PF3D7_1218300 (AP-2 complex subunit mu, putative) in Plasmodium falciparum

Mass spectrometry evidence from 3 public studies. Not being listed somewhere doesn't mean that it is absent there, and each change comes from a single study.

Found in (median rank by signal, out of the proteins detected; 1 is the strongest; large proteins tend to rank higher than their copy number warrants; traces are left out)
cultured cells  #1400 of 3800 (2 studies, 1300 to 1400)
gametocytes  #1600 of 4300 (1 study)
asexual blood stage (Plasmodium falciparum with Homo sapiens)  #3800 of 5900 (1 study)